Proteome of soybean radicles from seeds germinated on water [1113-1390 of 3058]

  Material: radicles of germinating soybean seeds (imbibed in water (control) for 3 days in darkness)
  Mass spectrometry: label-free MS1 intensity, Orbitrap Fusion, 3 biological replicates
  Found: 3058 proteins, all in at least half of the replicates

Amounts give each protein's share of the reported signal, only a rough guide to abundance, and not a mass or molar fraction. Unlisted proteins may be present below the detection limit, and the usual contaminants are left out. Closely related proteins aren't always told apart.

{"gene_name": "LOC100793968", "protein": "Uncharacterized protein", "abundance (ppm)": 94}
{"gene_name": "LOC100779791", "protein": "T-complex protein 1 subunit eta", "abundance (ppm)": 94}
{"gene_name": "LOC100804561", "protein": "Bulb-type lectin domain-containing protein", "abundance (ppm)": 94}
{"gene_name": "LOC100819919", "protein": "monodehydroascorbate reductase (NADH)", "abundance (ppm)": 94}
{"gene_name": "GLYMA_17G053200", "protein": "RNA helicase", "abundance (ppm)": 94}
{"gene_name": "LOC100305515", "protein": "H/ACA ribonucleoprotein complex subunit 2", "abundance (ppm)": 94}
{"gene_name": "LOC100807007", "protein": "Beta-adaptin-like protein", "abundance (ppm)": 94}
{"gene_name": "LOC100780100", "protein": "caffeate O-methyltransferase", "abundance (ppm)": 94}
{"gene_name": "COX2", "protein": "Cytochrome c oxidase subunit 2, mitochondrial", "abundance (ppm)": 93}
{"gene_name": "LOC100817706", "protein": "phosphoglucomutase (alpha-D-glucose-1,6-bisphosphate-dependent)", "abundance (ppm)": 93}
{"gene_name": "LOC100811628", "protein": "Dirigent protein", "abundance (ppm)": 93}
{"gene_name": "C6TKD5", "protein": "Translocon Sec61/SecY plug domain-containing protein", "abundance (ppm)": 93}
{"gene_name": "SPK-3", "protein": "Protein kinase 3", "abundance (ppm)": 93}
{"gene_name": "LOC100790098", "protein": "Uncharacterized protein", "abundance (ppm)": 93}
{"gene_name": "LOC100305856", "protein": "Small nuclear ribonucleoprotein Sm D3", "abundance (ppm)": 93}
{"gene_name": "LOC100819858", "protein": "Mitochondrial import receptor subunit TOM20", "abundance (ppm)": 92}
{"gene_name": "GLYMA_03G146100", "protein": "Activator of Hsp90 ATPase AHSA1-like N-terminal domain-containing protein", "abundance (ppm)": 92}
{"gene_name": "GLYMA_18G073400", "protein": "Uridine kinase", "abundance (ppm)": 92}
{"gene_name": "LOC100782537", "protein": "W2 domain-containing protein", "abundance (ppm)": 92}
{"gene_name": "LOC100820255", "protein": "Clathrin light chain", "abundance (ppm)": 92}
{"gene_name": "GLXI", "protein": "Lactoylglutathione lyase", "abundance (ppm)": 92}
{"gene_name": "LOC100811958", "protein": "Prohibitin", "abundance (ppm)": 92}
{"gene_name": "LOC100789789", "protein": "Alpha-1,4 glucan phosphorylase", "abundance (ppm)": 91}
{"gene_name": "LOC100805519", "protein": "40S ribosomal protein S3a", "abundance (ppm)": 91}
{"gene_name": "LOC100781676", "protein": "transketolase", "abundance (ppm)": 91}
{"gene_name": "GLYMA_20G114000", "protein": "Protein phosphatase 2A structural subunit", "abundance (ppm)": 91}
{"gene_name": "LOC100779464", "protein": "DNA damage-inducible protein 1", "abundance (ppm)": 90}
{"gene_name": "LOC100779312", "protein": "glutamine--fructose-6-phosphate transaminase (isomerizing)", "abundance (ppm)": 90}
{"gene_name": "LOC100797652", "protein": "Tubulin beta chain", "abundance (ppm)": 90}
{"gene_name": "GLYMA_06G185100", "protein": "Succinate dehydrogenase subunit 7B, mitochondrial", "abundance (ppm)": 90}
{"gene_name": "C6SVM2", "protein": "Dehydrin", "abundance (ppm)": 90}
{"gene_name": "LOC100804226", "protein": "Glycine-rich protein", "abundance (ppm)": 90}
{"gene_name": "LOC100803958", "protein": "EGF-like domain-containing protein", "abundance (ppm)": 90}
{"gene_name": "LOC100792337", "protein": "Protein CutA, chloroplastic", "abundance (ppm)": 89}
{"gene_name": "LOC100784112", "protein": "Malic enzyme", "abundance (ppm)": 89}
{"gene_name": "GLYMA_06G101500", "protein": "14-3-3 protein SGF14i", "abundance (ppm)": 89}
{"gene_name": "MLO", "protein": "MLO-like protein", "abundance (ppm)": 89}
{"gene_name": "LOC100806381", "protein": "Serine protease EDA2", "abundance (ppm)": 89}
{"gene_name": "LOC100804103", "protein": "Beta-galactosidase", "abundance (ppm)": 89}
{"gene_name": "PR-10", "protein": "Stress-induced protein SAM22", "abundance (ppm)": 89}
{"gene_name": "GLYMA_04G132900", "protein": "40S ribosomal protein S19", "abundance (ppm)": 89}
{"gene_name": "LOC100803713", "protein": "fructokinase", "abundance (ppm)": 89}
{"gene_name": "LOC100786356", "protein": "Uncharacterized protein", "abundance (ppm)": 89}
{"gene_name": "LOC100798465", "protein": "Co-chaperone protein p23", "abundance (ppm)": 89}
{"gene_name": "LOC100788164", "protein": "aspartate--tRNA ligase", "abundance (ppm)": 89}
{"gene_name": "LOC100814518", "protein": "Chorismate synthase", "abundance (ppm)": 89}
{"gene_name": "LOC100814490", "protein": "RRM domain-containing protein", "abundance (ppm)": 89}
{"gene_name": "CYP9", "protein": "peptidylprolyl isomerase", "abundance (ppm)": 88}
{"gene_name": "GLYMA_08G015300", "protein": "Aquaporin PIP1-6", "abundance (ppm)": 88}
{"gene_name": "GLYMA_17G256100", "protein": "Aconitase/3-isopropylmalate dehydratase large subunit alpha/beta/alpha domain-containing protein", "abundance (ppm)": 88}
{"gene_name": "GLYMA_20G168100", "protein": "60S ribosomal protein L3", "abundance (ppm)": 88}
{"gene_name": "GLYMA_08G108900", "protein": "Serine hydroxymethyltransferase", "abundance (ppm)": 88}
{"gene_name": "LOC100799124", "protein": "RRM domain-containing protein", "abundance (ppm)": 88}
{"gene_name": "LOC100809968", "protein": "HP domain-containing protein", "abundance (ppm)": 88}
{"gene_name": "LOC100818968", "protein": "Aminotransferase class I/classII large domain-containing protein", "abundance (ppm)": 88}
{"gene_name": "GLYMA_19G131500", "protein": "Pyrroline-5-carboxylate reductase", "abundance (ppm)": 88}
{"gene_name": "GLYMA_08G133800", "protein": "Ras-related protein Rab11A", "abundance (ppm)": 88}
{"gene_name": "LOC100499948", "protein": "Ribosomal protein/NADH dehydrogenase domain-containing protein", "abundance (ppm)": 88}
{"gene_name": "LOC100783172", "protein": "N-acyl-aliphatic-L-amino acid amidohydrolase", "abundance (ppm)": 87}
{"gene_name": "LOC100795273", "protein": "Eukaryotic translation initiation factor 3 subunit H", "abundance (ppm)": 87}
{"gene_name": "GLYMA_16G142600", "protein": "V-type proton ATPase subunit H", "abundance (ppm)": 87}
{"gene_name": "C6SYQ5", "protein": "Glycolipid transfer protein domain-containing protein", "abundance (ppm)": 87}
{"gene_name": "C6SVA9", "protein": "Acyl carrier protein", "abundance (ppm)": 87}
{"gene_name": "LOC100808736", "protein": "Methionine gamma lyase 1", "abundance (ppm)": 87}
{"gene_name": "LOC100499869", "protein": "Basic blue protein", "abundance (ppm)": 86}
{"gene_name": "LOC547851", "protein": "Calnexin homolog", "abundance (ppm)": 86}
{"gene_name": "GLYMA_15G087200", "protein": "PdxS/SNZ N-terminal domain-containing protein", "abundance (ppm)": 86}
{"gene_name": "LOC100813447", "protein": "GST C-terminal domain-containing protein", "abundance (ppm)": 86}
{"gene_name": "RPL37", "protein": "Ribosomal protein L37", "abundance (ppm)": 86}
{"gene_name": "LOC100806361", "protein": "Uncharacterized protein", "abundance (ppm)": 86}
{"gene_name": "LOC100809872", "protein": "Oleosin", "abundance (ppm)": 86}
{"gene_name": "LOC100796183", "protein": "Histone H2A", "abundance (ppm)": 86}
{"gene_name": "LOC100818805", "protein": "Uncharacterized protein", "abundance (ppm)": 86}
{"gene_name": "LOC100806939", "protein": "tyrosine--tRNA ligase", "abundance (ppm)": 85}
{"gene_name": "LOC100499797", "protein": "Cysteine proteinase", "abundance (ppm)": 85}
{"gene_name": "LOC100805390", "protein": "NADH-cytochrome b5 reductase", "abundance (ppm)": 85}
{"gene_name": "LOC547601", "protein": "DUF3700 domain-containing protein", "abundance (ppm)": 85}
{"gene_name": "LOC100775287", "protein": "Serpin domain-containing protein", "abundance (ppm)": 85}
{"gene_name": "LOC100812165", "protein": "G3BP-like protein", "abundance (ppm)": 85}
{"gene_name": "ALDH11A2", "protein": "NADP-dependent glyceraldehyde-3-phosphate dehydrogenase", "abundance (ppm)": 85}
{"gene_name": "LOC100127429", "protein": "Sucrose-phosphate synthase", "abundance (ppm)": 84}
{"gene_name": "GLYMA_15G261900", "protein": "Phosphoglycerate kinase", "abundance (ppm)": 84}
{"gene_name": "ALDH18B2", "protein": "Delta-1-pyrroline-5-carboxylate synthase", "abundance (ppm)": 84}
{"gene_name": "GLYMA_08G350800", "protein": "Beta-amyrin 24-hydroxylase", "abundance (ppm)": 84}
{"gene_name": "LOC100789914", "protein": "protein-serine/threonine phosphatase", "abundance (ppm)": 84}
{"gene_name": "LOC100786807", "protein": "Small nuclear ribonucleoprotein-associated protein", "abundance (ppm)": 84}
{"gene_name": "copz1", "protein": "Nonclathrin coat protein zeta1-COP", "abundance (ppm)": 83}
{"gene_name": "LOC100793494", "protein": "CCT-theta", "abundance (ppm)": 83}
{"gene_name": "LOC100777797", "protein": "Transmembrane protein 214-A", "abundance (ppm)": 83}
{"gene_name": "GLYMA_05G231900", "protein": "Aldehyde dehydrogenase 1", "abundance (ppm)": 83}
{"gene_name": "LOC100801609", "protein": "Ornithine aminotransferase", "abundance (ppm)": 83}
{"gene_name": "C6T3Z7", "protein": "40S ribosomal protein S8", "abundance (ppm)": 83}
{"gene_name": "ALDH12A2", "protein": "Aldehyde dehydrogenase domain-containing protein", "abundance (ppm)": 82}
{"gene_name": "LOC100804524", "protein": "non-specific serine/threonine protein kinase", "abundance (ppm)": 82}
{"gene_name": "LOC100499895", "protein": "Developmentally-regulated plasma membrane polypeptide", "abundance (ppm)": 82}
{"gene_name": "C6SWH3", "protein": "NADH dehydrogenase [ubiquinone] 1 alpha subcomplex subunit 6", "abundance (ppm)": 82}
{"gene_name": "LOC100814676", "protein": "Acetylornithine deacetylase", "abundance (ppm)": 82}
{"gene_name": "LOC100816776", "protein": "STI1 domain-containing protein", "abundance (ppm)": 82}
{"gene_name": "LOC100813240", "protein": "ACB domain-containing protein", "abundance (ppm)": 81}
{"gene_name": "GLYMA_20G022200", "protein": "Uncharacterized protein", "abundance (ppm)": 81}
{"gene_name": "LOC547729", "protein": "beta-glucosidase", "abundance (ppm)": 81}
{"gene_name": "C6T8A2", "protein": "Beta-glucosidase", "abundance (ppm)": 81}
{"gene_name": "LOC100803483", "protein": "UDP-glucose 4-epimerase", "abundance (ppm)": 81}
{"gene_name": "C6TJ08", "protein": "Alpha/beta hydrolase fold-3 domain-containing protein", "abundance (ppm)": 81}
{"gene_name": "GLYMA_17G185600", "protein": "ATP synthase protein MI25", "abundance (ppm)": 81}
{"gene_name": "GLYMA_17G045800", "protein": "Sucrose synthase", "abundance (ppm)": 81}
{"gene_name": "LOC100305648", "protein": "Signal peptidase complex subunit 2", "abundance (ppm)": 80}
{"gene_name": "atpB", "protein": "ATP synthase subunit beta, chloroplastic", "abundance (ppm)": 80}
{"gene_name": "LOC100787154", "protein": "Cysteine proteinase", "abundance (ppm)": 80}
{"gene_name": "LOC100793289", "protein": "Endoglucanase", "abundance (ppm)": 80}
{"gene_name": "LOC100800029", "protein": "Plastid lipid-associated protein/fibrillin conserved domain-containing protein", "abundance (ppm)": 80}
{"gene_name": "LOC100817971", "protein": "Large ribosomal subunit protein uL15/eL18 domain-containing protein", "abundance (ppm)": 80}
{"gene_name": "LOC100798150", "protein": "Alpha-mannosidase", "abundance (ppm)": 80}
{"gene_name": "GLYMA_15G129800", "protein": "Ubiquitin-like domain-containing protein", "abundance (ppm)": 80}
{"gene_name": "LOC100799926", "protein": "Dihydrolipoamide acetyltransferase component of pyruvate dehydrogenase complex", "abundance (ppm)": 79}
{"gene_name": "LOC100788421", "protein": "Uncharacterized protein", "abundance (ppm)": 79}
{"gene_name": "EIF6", "protein": "Eukaryotic translation initiation factor 6", "abundance (ppm)": 79}
{"gene_name": "LOC100805853", "protein": "Alpha-L-fucosidase", "abundance (ppm)": 79}
{"gene_name": "LOC100806287", "protein": "Uncharacterized protein", "abundance (ppm)": 79}
{"gene_name": "PHYA", "protein": "Phytochrome A", "abundance (ppm)": 79}
{"gene_name": "LOC100780671", "protein": "ADP/ATP translocase", "abundance (ppm)": 79}
{"gene_name": "GLYMA_08G174000", "protein": "cAMP-regulated phosphoprotein 19-related protein", "abundance (ppm)": 78}
{"gene_name": "GLYMA_05G147200", "protein": "REF/SRPP-like protein", "abundance (ppm)": 78}
{"gene_name": "GASA32", "protein": "Gibberellin-regulated protein 32", "abundance (ppm)": 78}
{"gene_name": "LOC100808144", "protein": "Uncharacterized protein", "abundance (ppm)": 78}
{"gene_name": "LOC100817943", "protein": "60S ribosomal protein L27", "abundance (ppm)": 78}
{"gene_name": "C6SVP8", "protein": "Uncharacterized protein", "abundance (ppm)": 77}
{"gene_name": "LOC100798621", "protein": "ATP-dependent Clp protease proteolytic subunit", "abundance (ppm)": 77}
{"gene_name": "GLYMA_10G161600", "protein": "PITH domain-containing protein", "abundance (ppm)": 77}
{"gene_name": "GLYMA_04G229800", "protein": "SHSP domain-containing protein", "abundance (ppm)": 77}
{"gene_name": "LOC100818422", "protein": "Serine-threonine kinase receptor-associated protein", "abundance (ppm)": 77}
{"gene_name": "LOC100500215", "protein": "Tubulin-specific chaperone A", "abundance (ppm)": 77}
{"gene_name": "LOC100788470", "protein": "Carbamoyl phosphate synthase small chain, chloroplastic", "abundance (ppm)": 76}
{"gene_name": "LOC100037475", "protein": "Calreticulin", "abundance (ppm)": 76}
{"gene_name": "GLYMA_04G045000", "protein": "adenine phosphoribosyltransferase", "abundance (ppm)": 76}
{"gene_name": "LOC100795994", "protein": "H15 domain-containing protein", "abundance (ppm)": 76}
{"gene_name": "LOC100170734", "protein": "Peroxisomal 3-ketoacyl-CoA thiolase", "abundance (ppm)": 76}
{"gene_name": "LOC100788028", "protein": "3-hydroxy-3-methylglutaryl coenzyme A synthase", "abundance (ppm)": 76}
{"gene_name": "LOC100780790", "protein": "MGS-like domain-containing protein", "abundance (ppm)": 76}
{"gene_name": "LOC100789291", "protein": "Ferredoxin--NADP reductase, chloroplastic", "abundance (ppm)": 75}
{"gene_name": "LOC100816963", "protein": "1,4-alpha-glucan-branching enzyme 1, chloroplastic/amyloplastic", "abundance (ppm)": 75}
{"gene_name": "LOC100777232", "protein": "Translocon-associated protein subunit alpha", "abundance (ppm)": 75}
{"gene_name": "LOC100796192", "protein": "Dolichyl-diphosphooligosaccharide--protein glycosyltransferase subunit 1", "abundance (ppm)": 74}
{"gene_name": "LOC100820099", "protein": "Serine/threonine-protein phosphatase 5", "abundance (ppm)": 74}
{"gene_name": "GLYMA_17G223300", "protein": "Uncharacterized protein", "abundance (ppm)": 74}
{"gene_name": "LOC100813263", "protein": "Uncharacterized protein", "abundance (ppm)": 74}
{"gene_name": "GLYMA_12G043200", "protein": "phenylalanine--tRNA ligase", "abundance (ppm)": 74}
{"gene_name": "LOC100809066", "protein": "Ubiquitin receptor RAD23", "abundance (ppm)": 74}
{"gene_name": "LOC100305530", "protein": "Small nuclear ribonucleoprotein G", "abundance (ppm)": 74}
{"gene_name": "LOC100811955", "protein": "Aconitate hydratase", "abundance (ppm)": 74}
{"gene_name": "SLE1", "protein": "Protein SLE1", "abundance (ppm)": 74}
{"gene_name": "LOC100781892", "protein": "Eukaryotic translation initiation factor isoform 4E", "abundance (ppm)": 74}
{"gene_name": "GF14C", "protein": "14-3-3 domain-containing protein", "abundance (ppm)": 74}
{"gene_name": "LOC100780914", "protein": "Cytochrome b5 heme-binding domain-containing protein", "abundance (ppm)": 73}
{"gene_name": "C6T531", "protein": "Large ribosomal subunit protein uL15/eL18 domain-containing protein", "abundance (ppm)": 73}
{"gene_name": "GLYMA_15G042100", "protein": "Cupin type-1 domain-containing protein", "abundance (ppm)": 73}
{"gene_name": "LOC100800540", "protein": "Outer envelope pore protein 16-2, chloroplastic", "abundance (ppm)": 73}
{"gene_name": "LOC100306458", "protein": "SKP1-like protein", "abundance (ppm)": 73}
{"gene_name": "LOC100305465", "protein": "Histone H2A", "abundance (ppm)": 73}
{"gene_name": "LOC100805249", "protein": "phenylalanine--tRNA ligase", "abundance (ppm)": 72}
{"gene_name": "LOC100809495", "protein": "Lipoyl-binding domain-containing protein", "abundance (ppm)": 72}
{"gene_name": "GLYMA_12G013100", "protein": "Low molecular weight heat shock protein Hsp23.9", "abundance (ppm)": 72}
{"gene_name": "LOC100804076", "protein": "40S ribosomal protein S6", "abundance (ppm)": 72}
{"gene_name": "LOC100812332", "protein": "cysteine--tRNA ligase", "abundance (ppm)": 72}
{"gene_name": "LOC100809198", "protein": "ENTH domain-containing protein", "abundance (ppm)": 72}
{"gene_name": "GLYMA_07G210800", "protein": "RRM domain-containing protein", "abundance (ppm)": 72}
{"gene_name": "C6T0Y9", "protein": "Small nuclear ribonucleoprotein Sm D2", "abundance (ppm)": 72}
{"gene_name": "LOC100775785", "protein": "DNA damage-binding protein 1", "abundance (ppm)": 71}
{"gene_name": "GLYMA_09G240600", "protein": "Uncharacterized protein", "abundance (ppm)": 71}
{"gene_name": "LOC100305531", "protein": "V-type proton ATPase subunit F", "abundance (ppm)": 71}
{"gene_name": "GLYMA_11G175200", "protein": "Peptidyl-prolyl cis-trans isomerase", "abundance (ppm)": 71}
{"gene_name": "LOC547523", "protein": "Ferric leghemoglobin reductase-2", "abundance (ppm)": 71}
{"gene_name": "LOC100814743", "protein": "RRM domain-containing protein", "abundance (ppm)": 71}
{"gene_name": "LOC100790011", "protein": "Mitochondrial glycoprotein", "abundance (ppm)": 71}
{"gene_name": "LOC100805839", "protein": "Fibronectin type III-like domain-containing protein", "abundance (ppm)": 71}
{"gene_name": "LOC100804911", "protein": "WPP domain-containing protein", "abundance (ppm)": 71}
{"gene_name": "LOC100778773", "protein": "Peptidase M16C associated domain-containing protein", "abundance (ppm)": 71}
{"gene_name": "LOC100794702", "protein": "Uncharacterized protein", "abundance (ppm)": 71}
{"gene_name": "LOC100499849", "protein": "Prefoldin subunit 4", "abundance (ppm)": 71}
{"gene_name": "GLYMA_20G191900", "protein": "Acyl-CoA-binding domain-containing protein", "abundance (ppm)": 70}
{"gene_name": "LOC100798118", "protein": "Serine/threonine-protein kinase BSK1-like TPR repeats domain-containing protein", "abundance (ppm)": 70}
{"gene_name": "LOC100786456", "protein": "Tropinone reductase I", "abundance (ppm)": 70}
{"gene_name": "LOC100816894", "protein": "Clustered mitochondria protein homolog", "abundance (ppm)": 70}
{"gene_name": "GLYMA_10G245200", "protein": "40S ribosomal protein S3a", "abundance (ppm)": 70}
{"gene_name": "LOC100799386", "protein": "Polyadenylate-binding protein", "abundance (ppm)": 70}
{"gene_name": "LOC100305556", "protein": "60S ribosomal protein L22-2", "abundance (ppm)": 70}
{"gene_name": "LOC100799082", "protein": "RNA helicase", "abundance (ppm)": 70}
{"gene_name": "LOC100799901", "protein": "K Homology domain-containing protein", "abundance (ppm)": 69}
{"gene_name": "GLYMA_05G022200", "protein": "Chaperone protein ClpB1", "abundance (ppm)": 69}
{"gene_name": "CYP14", "protein": "Peptidyl-prolyl cis-trans isomerase", "abundance (ppm)": 69}
{"gene_name": "LOC100788017", "protein": "UDP-arabinopyranose mutase", "abundance (ppm)": 69}
{"gene_name": "LOC100820155", "protein": "2,3-bisphosphoglycerate-independent phosphoglycerate mutase", "abundance (ppm)": 69}
{"gene_name": "C6TB90", "protein": "NmrA-like domain-containing protein", "abundance (ppm)": 69}
{"gene_name": "LOC100791502", "protein": "Flavonoid 3'-monooxygenase", "abundance (ppm)": 69}
{"gene_name": "LOC547714", "protein": "2-oxoadipate dioxygenase/decarboxylase", "abundance (ppm)": 69}
{"gene_name": "LOC100807528", "protein": "diaminopimelate epimerase", "abundance (ppm)": 69}
{"gene_name": "LOC100811654", "protein": "60S ribosomal protein L12", "abundance (ppm)": 69}
{"gene_name": "GLYMA_16G023700", "protein": "Importin N-terminal domain-containing protein", "abundance (ppm)": 68}
{"gene_name": "LOC100801440", "protein": "Low-temperature-induced 65 kDa protein", "abundance (ppm)": 68}
{"gene_name": "LOC100527505", "protein": "Protein groES", "abundance (ppm)": 68}
{"gene_name": "LOC100784059", "protein": "UBX domain-containing protein", "abundance (ppm)": 68}
{"gene_name": "LOC100802984", "protein": "Remorin C-terminal domain-containing protein", "abundance (ppm)": 68}
{"gene_name": "LOX9", "protein": "Lipoxygenase", "abundance (ppm)": 68}
{"gene_name": "GSTU37", "protein": "Tau class glutathione S-transferase", "abundance (ppm)": 68}
{"gene_name": "LOC100783077", "protein": "Uncharacterized protein", "abundance (ppm)": 68}
{"gene_name": "LOC100791472", "protein": "Signal recognition particle subunit SRP72", "abundance (ppm)": 68}
{"gene_name": "LOC100818844", "protein": "Mitochondrial import inner membrane translocase subunit", "abundance (ppm)": 68}
{"gene_name": "GLYMA_14G201700", "protein": "Peroxidase", "abundance (ppm)": 68}
{"gene_name": "GLYMA_02G019600", "protein": "Uncharacterized protein", "abundance (ppm)": 68}
{"gene_name": "LOC100790358", "protein": "Glycosyltransferase", "abundance (ppm)": 67}
{"gene_name": "LOC100781100", "protein": "Eukaryotic translation initiation factor 3 subunit I", "abundance (ppm)": 67}
{"gene_name": "LOC100802075", "protein": "NTF2 domain-containing protein", "abundance (ppm)": 67}
{"gene_name": "GSTF5", "protein": "Phi class glutathione S-transferase", "abundance (ppm)": 67}
{"gene_name": "LOC100775864", "protein": "H(+)-exporting diphosphatase", "abundance (ppm)": 67}
{"gene_name": "LOC100780375", "protein": "Uncharacterized protein", "abundance (ppm)": 67}
{"gene_name": "LOC100794390", "protein": "RRM domain-containing protein", "abundance (ppm)": 67}
{"gene_name": "C6TDP9", "protein": "Cupin type-2 domain-containing protein", "abundance (ppm)": 67}
{"gene_name": "LOC100775641", "protein": "UDP-glucose 4,6-dehydratase", "abundance (ppm)": 66}
{"gene_name": "LOC100777262", "protein": "Alpha/beta hydrolase fold-3 domain-containing protein", "abundance (ppm)": 66}
{"gene_name": "LOC100798129", "protein": "Uncharacterized protein", "abundance (ppm)": 66}
{"gene_name": "LOC100783362", "protein": "RRM domain-containing protein", "abundance (ppm)": 66}
{"gene_name": "GLYMA_15G050500", "protein": "Cytochrome b-c1 complex subunit 6", "abundance (ppm)": 66}
{"gene_name": "LOC100808473", "protein": "Gfo/Idh/MocA-like oxidoreductase N-terminal domain-containing protein", "abundance (ppm)": 66}
{"gene_name": "LOC100784480", "protein": "Peptidase S9 prolyl oligopeptidase catalytic domain-containing protein", "abundance (ppm)": 66}
{"gene_name": "LOC100499859", "protein": "Single-stranded DNA binding protein Ssb-like OB fold domain-containing protein", "abundance (ppm)": 66}
{"gene_name": "LOC100794313", "protein": "Formate dehydrogenase, mitochondrial", "abundance (ppm)": 66}
{"gene_name": "C6T2R9", "protein": "Thioredoxin domain-containing protein", "abundance (ppm)": 66}
{"gene_name": "LOC100527275", "protein": "Ribosomal protein L19", "abundance (ppm)": 65}
{"gene_name": "LOC100802599", "protein": "Large ribosomal subunit protein bL25 beta domain-containing protein", "abundance (ppm)": 65}
{"gene_name": "LOC100798881", "protein": "UDP-N-acetylglucosamine pyrophosphorylase", "abundance (ppm)": 65}
{"gene_name": "LOC100793091", "protein": "Pyruvate dehydrogenase E1 component subunit alpha", "abundance (ppm)": 65}
{"gene_name": "LOC100780529", "protein": "Transmembrane 9 superfamily member", "abundance (ppm)": 65}
{"gene_name": "LOC100777906", "protein": "W2 domain-containing protein", "abundance (ppm)": 65}
{"gene_name": "LOC100814262", "protein": "Cellulose synthase", "abundance (ppm)": 65}
{"gene_name": "LOC100500327", "protein": "ACB domain-containing protein", "abundance (ppm)": 65}
{"gene_name": "LOC100795694", "protein": "Dynamin-related protein 1C", "abundance (ppm)": 65}
{"gene_name": "LOC100781129", "protein": "Alkaline/neutral invertase", "abundance (ppm)": 64}
{"gene_name": "LOC100780773", "protein": "V-type proton ATPase subunit", "abundance (ppm)": 64}
{"gene_name": "LOC100500620", "protein": "Uncharacterized protein", "abundance (ppm)": 64}
{"gene_name": "LOC102670317", "protein": "NADP-dependent oxidoreductase domain-containing protein", "abundance (ppm)": 64}
{"gene_name": "GLYMA_13G347800", "protein": "Lipoxygenase", "abundance (ppm)": 64}
{"gene_name": "C6TN22", "protein": "Uncharacterized protein", "abundance (ppm)": 64}
{"gene_name": "GLYMA_02G160500", "protein": "HMA domain-containing protein", "abundance (ppm)": 64}
{"gene_name": "argS", "protein": "Arginyl-tRNA synthetase", "abundance (ppm)": 64}
{"gene_name": "LOC100527218", "protein": "Nascent polypeptide-associated complex subunit alpha-like UBA domain-containing protein", "abundance (ppm)": 64}
{"gene_name": "LOC100819646", "protein": "Uncharacterized protein", "abundance (ppm)": 63}
{"gene_name": "LOC100805865", "protein": "ENTH domain-containing protein", "abundance (ppm)": 63}
{"gene_name": "LOC100805555", "protein": "Mitochondrial Rho GTPase", "abundance (ppm)": 63}
{"gene_name": "LOC100816737", "protein": "Pyruvate dehydrogenase E1 component subunit alpha", "abundance (ppm)": 63}
{"gene_name": "LOC100306508", "protein": "Transducin beta-like protein 2", "abundance (ppm)": 63}
{"gene_name": "GLYMA_20G147600", "protein": "Seed maturation protein PM25", "abundance (ppm)": 63}
{"gene_name": "LOC100785976", "protein": "Uncharacterized protein", "abundance (ppm)": 63}
{"gene_name": "LOC102667572", "protein": "Uncharacterized protein", "abundance (ppm)": 63}
{"gene_name": "GMP2", "protein": "mannose-1-phosphate guanylyltransferase", "abundance (ppm)": 63}
{"gene_name": "C6SY19", "protein": "Plectin/eS10 N-terminal domain-containing protein", "abundance (ppm)": 62}
{"gene_name": "GLYMA_02G141800", "protein": "Glutathione reductase", "abundance (ppm)": 62}
{"gene_name": "LOC100794152", "protein": "Ubiquitin-like domain-containing protein", "abundance (ppm)": 62}
{"gene_name": "LOC100784046", "protein": "Isovaleryl-CoA dehydrogenase, mitochondrial", "abundance (ppm)": 62}
{"gene_name": "LOC100799378", "protein": "Molybdate-anion transporter", "abundance (ppm)": 62}
{"gene_name": "LOC100781680", "protein": "2-oxoglutarate dehydrogenase, mitochondrial", "abundance (ppm)": 62}
{"gene_name": "LOC100780213", "protein": "Acetyl-CoA C-acetyltransferase", "abundance (ppm)": 62}
{"gene_name": "LOC100780000", "protein": "Uncharacterized protein", "abundance (ppm)": 62}
{"gene_name": "LOC100787885", "protein": "EF-hand domain-containing protein", "abundance (ppm)": 62}
{"gene_name": "LOC100785709", "protein": "Transmembrane 9 superfamily member", "abundance (ppm)": 62}
{"gene_name": "LOC100800781", "protein": "Uncharacterized protein", "abundance (ppm)": 61}
{"gene_name": "GLYMA_15G056800", "protein": "Peptidylprolyl isomerase", "abundance (ppm)": 61}
{"gene_name": "LOC100789480", "protein": "Dolichyl-diphosphooligosaccharide--protein glycosyltransferase subunit 3B", "abundance (ppm)": 61}
{"gene_name": "CHI4A", "protein": "Chalcone-flavonone isomerase family protein", "abundance (ppm)": 61}
{"gene_name": "LOC100786288", "protein": "SAP domain-containing protein", "abundance (ppm)": 61}
{"gene_name": "LOC100780415", "protein": "Dolichyl-diphosphooligosaccharide--protein glycosyltransferase subunit 2", "abundance (ppm)": 61}
{"gene_name": "LOC100803099", "protein": "La protein 1", "abundance (ppm)": 60}
{"gene_name": "GLYMA_05G157800", "protein": "Mitochondrial dicarboxylate/tricarboxylate transporter DTC", "abundance (ppm)": 60}
{"gene_name": "LOC100777060", "protein": "leucine--tRNA ligase", "abundance (ppm)": 60}
{"gene_name": "LOC100799344", "protein": "Malic enzyme", "abundance (ppm)": 60}
{"gene_name": "LOC100305958", "protein": "Ribosomal protein L35A", "abundance (ppm)": 60}
{"gene_name": "C6T8D7", "protein": "Uncharacterized protein", "abundance (ppm)": 60}
{"gene_name": "LOC100782598", "protein": "Eukaryotic translation initiation factor 3 subunit A", "abundance (ppm)": 60}
{"gene_name": "LOC100794937", "protein": "40S ribosomal protein S8", "abundance (ppm)": 60}